Title: Gallus gallus Uncharacterized protein (DNAJC1)

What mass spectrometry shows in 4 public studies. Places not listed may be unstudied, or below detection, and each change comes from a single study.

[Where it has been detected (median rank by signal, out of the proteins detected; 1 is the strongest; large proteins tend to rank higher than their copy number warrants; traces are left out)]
chondrogenic micromass culture | no. 2500 of 5900 (1 study)
midbrain | no. 2900 of 5800 (1 study)
DT40 cells | no. 3600 of 6100 (1 study)
liver | no. 3500 of 5300 (1 study)

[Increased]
day 15 vs day 1 of chondrogenic culture, in chondrogenic micromass cultures from chicken embryonic limb bud chondroprogenitor cells: 1.5-fold (n=3)